**PA4887 (Probable major facilitator superfamily (MFS) transporter), Pseudomonas aeruginosa**

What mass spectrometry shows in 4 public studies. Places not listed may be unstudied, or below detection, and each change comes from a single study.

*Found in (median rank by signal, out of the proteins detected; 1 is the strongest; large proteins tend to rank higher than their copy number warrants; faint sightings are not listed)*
• cultured cells (Pseudomonas aeruginosa with Pseudomonas phage WCHPA-P1); #1400 of 3400 (1 study)
• cultured cells (Pseudomonas aeruginosa with Pseudomonas phage phiKZ); #1700 of 2700 (1 study)
• cultured cells; #2000 of 3400 (1 study)

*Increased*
• carbenicillin (4 h) vs untreated 4 h control [Pseudomonas aeruginosa clinical isolate LESB58 grown in cation-adjusted Mueller-Hinton broth]: 1.7x (n=4)